Proteome of untreated human MDA-MB-231 breast cancer cells (rows 1–561 of 2806)

MDA-MB-231 is a widely used triple-negative breast cancer cell line with a mesenchymal-like character. The cells here were grown in standard serum-containing medium without drug, as the untreated comparison for cells exposed to Thiamet G, an inhibitor of the enzyme that removes O-GlcNAc from proteins. Whole cells were lysed in urea and digested for label-free proteomics.

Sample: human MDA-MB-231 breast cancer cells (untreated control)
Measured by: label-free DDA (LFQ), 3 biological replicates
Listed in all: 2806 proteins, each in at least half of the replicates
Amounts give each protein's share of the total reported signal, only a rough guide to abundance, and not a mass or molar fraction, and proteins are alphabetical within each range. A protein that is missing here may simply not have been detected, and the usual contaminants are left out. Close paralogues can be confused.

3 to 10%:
ACTG1; H2AC18/H2AC20; H2BC9/H2BC15/H2BC4/….

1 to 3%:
ACTC1/ACTA1/ACTA2/…; H2AZ2/H2AZ1; TUBA1B; TUBB4B; VIM.

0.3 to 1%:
ANXA2/ANXA2P2; B2M; C1QBP; CALM3/CALM2/CALM1; CALR; EEF1A1/EEF1A1P5; EEF1G; ENO1; GAPDH; H2AX/H2AC1; H2BC3/H2BC21/H2BC17/…; H3C1/H3-3A/H3-4; HNRNPA2B1; HNRNPC; HSP90AB1; HSP90B1; HSPA5; HSPA8; HSPD1; KRT18; KRT8; LGALS1; LMNA; METAP2; MYO1C; NPM1; PHB1.
PHB2; PLEC; PPIA; PPIB; RPL24; RPLP1; S100A6; TUBB; TUBB8.

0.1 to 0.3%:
ACAD9; ACTN4; AHNAK; ATP1A1; ATP5F1A; ATP5F1B; BANF1; CALU; CANX; CAV1; CAVIN1; CAVIN2; CCT5; CFL1; CLIC1; CLTC; COX5A; COX6B1; CSE1L; CYFIP1; EEF1B2; F3; FASN; FH.
FIS1; GANAB; GNAS; GNB1; GNB2; H1-4; HLA-A; HNRNPA1/HNRNPA1L2; HNRNPAB; HNRNPD; HNRNPDL; HNRNPF; HNRNPH1; HNRNPK; HNRNPL; HNRNPM; HNRNPU; HSPA9; HSPE1; HYOU1; ITGB1; KPNA2; KPNB1; KRT19.
KRT7; LDHA; LDHB; LMNB1; LMNB2; MACROH2A1; MATR3; MDH2; MRPL12; MTX2; MYL6; NCAPH; NONO; NT5E; NUP205; P4HB; PDIA3; PDIA6; PFN1; PGAM1; PKM; PRKCSH; PTBP1; RAB11B/RAB11A.
RAB1B/RAB1C; RAB9A; RBBP4; RBBP7; RCN1; RPL22; RPL23; RPL3; RPL4; RPLP0/RPLP0P6; RPLP2; RPS27A/UBC/UBB; RTN4; S100A10; S100A11; SCP2; SERPINH1; SFPQ; SFXN1; SLC1A5; SLC25A3; SLC25A5; SLC25A6; SLC3A2.
SNU13; SQSTM1; SRSF3; SRSF7; SSRP1; TLN1; TMSB10; TMSB4X; TPD52L2; TPI1; TPM3; TUBA1C; TUBB6; TXNDC5; VCP; VDAC1; VDAC2; XRCC5; YWHAE; YWHAZ.

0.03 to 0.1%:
AAAS; ABCC1; ABCD3; ACADVL; ACAT1; ACO2; ACSL4; ACTL6A; ACTN1; ACTR3; ADGRE5; AGPS; AGR2; ALCAM; ALDH7A1; ALDOA; ALDOC.
ALYREF; ANXA1; ANXA5; AP2A1; AP2B1; ARF4; ARHGDIA; ARHGDIB; ASNS; ATL3; ATP1B1; ATP1B3; ATP2A2; ATP2B1; ATP5F1D; ATP5PB; ATP5PD.
ATP5PF; ATP5PO; ATP6V1B2; BAG2; BASP1; BCAP31; BOP1; BSG; CAP1; CAPN2; CAPNS1; CAPZA1; CAT; CBX1; CBX3; CBX5; CCT2.
CCT3; CCT4; CCT6A; CCT7; CCT8; CD44; CD59; CD81; CD9; CDC42; CHCHD3; CKAP4; CLTA; CNPY2; COPB2; COX5B; CS.
CTSD; CYB5B; CYB5R3; CYCS; DBN1; DDOST; DDX39B; DHX9; DLAT; DLD; DNAJA2; DNAJB11; DST; DYNC1H1; DYNLL1; ECE1; ECHS1.
EEF1D; EEF2; EFTUD2; EGFR; EIF4A1; EIF4A3; EIF5A/EIF5AL1; EIF6; ELAVL1; EPHA2; ERH; ERO1A; ERP29; ESYT1; ETFA; EXTL2; FAM120A.
FBL; FKBP10; FKBP2; FLNA; FLNB; FLNC; FLOT2; GALNT2; GARS1; GCC2; GCSH; GLUD1/GLUD2; GNA11; GNAI2; GNB4; GNG12; GOLGB1.
GOT2; GPD2; GPI; GSTK1; GSTO1; H1-0; H1-2/H1-3; H4C1; HADHA; HCFC1; HDAC1; HEATR1; HINT1; HINT2; HK1; HLA-C; HMGA1.
HMGB1; HNRNPA0; HNRNPA3; HNRNPH3; HNRNPUL1; HNRNPUL2; HPCAL1; HSD17B10; HSD17B4; HSDL2; HSP90AA1; HSPA1A/HSPA1B; HSPB1; IKBIP; ILF2; ILF3; IMMT.
IMPDH2; INF2; IQGAP1; ISG15; ITGA2; IVD; KHDRBS1; KTN1; LAMP1; LAMP2; LIMA1; LMAN1; LMAN2; LONP1; LRRC59; M6PR; MAGOH.
MANF; MARCKS; MCFD2; MICOS13; MRPS23; MSN; MT-CO2; MTCH2; MYDGF; MYH14; MYH9; MYL12B/MYL12A; MYOF; NAMPT; NAP1L1; NCL; NDUFA10.
NDUFA8; NDUFAF3; NME2; NPM3; NSF; NUP133; NUP155; NUP160; NUP37; NUP62; NUP93; OAS1; OLA1; P4HA1; PABPC1/PABPC3; PAICS; PARP1.
PCBP1; PCBP2; PDHB; PDIA4; PGK1; PGRMC1; PLIN3; PLS3; PNN; POFUT1; PPA1; PPP1CA; PPP2R1A; PRDX1; PRDX3; PRDX4; PRDX5.
PRDX6; PRKDC; PRPF19; PSAP; PSMA5; PSME2; PTGES3; QARS1; RAB1A; RAB6A; RAB7A; RACK1; RAN; RAP1B/RAP1BL; RBM25; RBM3; RBM8A.
RBMX; RCN2; RHOA; RNH1; RNPS1; RPL10; RPL11; RPL12; RPL13A; RPL15; RPL17; RPL18; RPL19; RPL23A; RPL27; RPL27A; RPL30.
RPL31; RPL32; RPL5; RPL6; RPL7; RPL8; RPL9; RPN1; RPN2; RPS11; RPS12; RPS17; RPS2; RPS24; RPS26/RPS26P11; RPS27; RPS28.
RPS3; RPS4X; RPS5; RPS6; RPS7; RPS8; RPSA; RUVBL1; SCARB2; SCFD1; SDCBP; SEC13; SF3B2; SFN; SFXN3; SHMT2; SLC16A3.
SLC25A24; SLC2A1; SLC38A2; SLC7A5; SNRNP200; SNRPB; SNRPC; SNRPD2; SNRPE; SNRPG/SNRPGP15; SOD2; SPTAN1; SPTBN1; SRBD1; SRSF1; SRSF10; SRSF6.
SRSF9; SSR4; STBD1; STIP1; STOML2; TAGLN2; TARDBP; TCP1; TFRC; TIMM9; TM9SF3; TMED10; TOMM22; TPBG; TPT1; TRA2A; TRA2B.
TUBB2A; TUBB3; TUFM; TXN; U2AF1; U2AF2; UBE2N; UQCRC1; UQCRFS1/UQCRFS1P1; UQCRH/UQCRHL; VAMP3; VAPA; VAT1; WDR43; XRCC6; YBX1; YWHAB.
YWHAG; YWHAH; YWHAQ.

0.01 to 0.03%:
ACIN1; ADGRF5; AIFM1; ANP32A; ANXA6; AP2A2; ARF1/ARF3; ARPC1B; BRIX1; CACYBP; CAPG; CCN1; CDC37; CMAS; COPZ1.
CORO1C; COTL1; DHX15; DNAJA1; EIF2S3/EIF2S3B; EMC8; ERAP1; EZR; FLOT1; GART; HACD3; HADHB; HLA-B; HRAS; HSPA4.
ITGA3; NDUFA5; NDUFAB1; PCMT1; PEBP1; PICALM; RAB14; RAE1; RARS1; RPL21; RPL36; RPS13; RPS3A; SAFB; SDHA.
SDHB; SF3B4; SLC38A1; SLIRP; SND1; TMED5; TMPO; TMX1; TOMM6; UFSP2; UQCRC2; VCL; WDR12.

Core histones, cytoplasmic actin and tubulins lead the list, with glycolytic enzymes, chaperones, ribosomal proteins and hnRNPs close behind, as expected for a whole-cell lysate. Vimentin ranks very high, in keeping with the mesenchymal phenotype of this line, while the simple-epithelial keratins 8 and 18 are also detected.